PEDS1-UBE2V1 HCG2044781, Homo sapiens [I3L0A0]

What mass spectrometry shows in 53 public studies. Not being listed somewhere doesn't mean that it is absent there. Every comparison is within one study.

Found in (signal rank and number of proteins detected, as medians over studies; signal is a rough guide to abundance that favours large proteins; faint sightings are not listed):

stem cell-derived islets — #73 of 4700 (1 study)
hESC-derived organoids — #210 of 7200 (1 study)
HGEK-16 gingival keratinocytes (Homo sapiens with Aggregatibacter actinomycetemcomitans) — #200 of 3300 (1 study)
iPSC-derived astrocytes (Homo sapiens with JC polyomavirus) — #360 of 7600 (1 study)
HGEK-16 gingival keratinocytes (Homo sapiens with Aggregatibacter aphrophilus) — #240 of 3300 (1 study)
HGEK-16 gingival keratinocytes (Homo sapiens with Aggregatibacter aphrophilus with Aggregatibacter actinomycetemcomitans) — #250 of 3300 (1 study)
Kasumi-1 cells — #320 of 4200 (1 study)
HGEK-16 gingival keratinocytes — #280 of 3100 (1 study)
IMR-90 cells — #470 of 8500 (1 study)
ovarian tumor — #490 of 7300 (1 study)
cultured adipocytes — #450 of 6000 (1 study)
SW1463 cells — #620 of 8600 (1 study)
GAMG cells — #590 of 7400 (1 study)
T-ALL cells — #620 of 7500 (1 study)
SK-BR-3 cells — #410 of 3200 (1 study)
PSN1 cells — #800 of 8900 (1 study)
kidney tubular epithelial cells — #830 of 9200 (1 study)
GSC456 glioblastoma stem cells — #790 of 7000 (1 study)
coronary artery smooth muscle cells — #600 of 3600 (2 studies, 580 to 630)
embryonic stem cells — #910 of 8100 (2 studies, 380 to 1400)
dermal lymphatic endothelial cells — #700 of 4600 (1 study)
pancreatic islets — #810 of 4700 (1 study)
foreskin fibroblasts — #1200 of 9000 (1 study)
hTERT-BJ-5ta fibroblasts — #650 of 2300 (1 study)
iPSC-derived cardiomyocytes — #1300 of 8600 (2 studies, 1200 to 1500)
HUVEC-CS cells — #1100 of 5900 (1 study)
cardiac fibroblasts — #770 of 2400 (1 study)
IMR-32 cells — #910 of 3200 (1 study)
T2 cells — #1100 of 4700 (1 study)
Hs 578T cells — #1300 of 5800 (1 study)
K029A cells — #1400 of 6600 (1 study)
A549-hACE2 cells — #1600 of 6700 (1 study)
A549-hACE2 cells (Homo sapiens with Severe acute respiratory syndrome coronavirus 2) — #1600 of 6700 (1 study)
mature monocyte-derived dendritic cells — #1200 of 3800 (1 study)
monocyte-derived mature dendritic cells — #1300 of 3900 (1 study)
mitral valve — #1100 of 3000 (1 study)
acute myeloid leukemia cells — #1400 of 4300 (1 study)
olfactory neuroepithelial cells — #1100 of 2900 (1 study)
embryoid bodies — #2100 of 9500 (1 study)
HMC3 cells — #1900 of 8200 (1 study)
ARPE-19 cells — #2100 of 8300 (1 study)
BT-20 cells — #2200 of 8100 (1 study)
proximal tubular epithelial cells — #2000 of 6400 (1 study)
monocyte-derived mature dendritic cells (Homo sapiens with Human alphaherpesvirus 1) — #1600 of 3900 (1 study)
lung microvascular endothelial cells — #1800 of 4600 (1 study)
mature monocyte-derived dendritic cells (Homo sapiens with human herpesvirus 2) — #1800 of 3800 (1 study)
monocyte-derived mature dendritic cells (Homo sapiens with Human alphaherpesvirus 2) — #1800 of 3900 (1 study)
T24 cells — #2300 of 5700 (1 study)
craniopharyngioma — #2300 of 5300 (1 study)
prefrontal cortex — #2200 of 5100 (2 studies, 740 to 3700)
MEL202 R625G-DEG cells — #2800 of 7900 (1 study)
OMM2.3 cells — #1900 of 3300 (1 study)
A549-ACE2 cells (Homo sapiens with Severe acute respiratory syndrome coronavirus 2) — #2800 of 6300 (1 study)
A549-ACE2 cells — #2800 of 6300 (1 study)
LM2 cells — #3100 of 7400 (1 study)
blood platelets — #2300 of 4100 (1 study)
white matter — #3600 of 6900 (1 study)
Ramos cells — #4100 of 6800 (1 study)

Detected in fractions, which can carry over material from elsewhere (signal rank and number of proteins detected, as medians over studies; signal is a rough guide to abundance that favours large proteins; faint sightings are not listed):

kidney organoids, cellular fraction — #700 of 4100 (1 study)

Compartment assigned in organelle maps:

cytosol — HEK293 cells

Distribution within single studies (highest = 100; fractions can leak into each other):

SUM185PE cells 100, HCC1937 cells 74, MDA-MB-231 cells 66, BT-549 cells 60, down to HCC2157 cells 39
epidermis 100, stratum corneum 83, dermis 58, subcutis 40

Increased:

human K029A melanoma cells; chronic BRAF-inhibitor resistant vs parental, both DMSO-treated: 1.4-fold (n=3)

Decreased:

human iPSC-derived cardiomyocytes; day 60 vs day 5 of maturation, cTnC D65A mutant: 6.3-fold (n=3)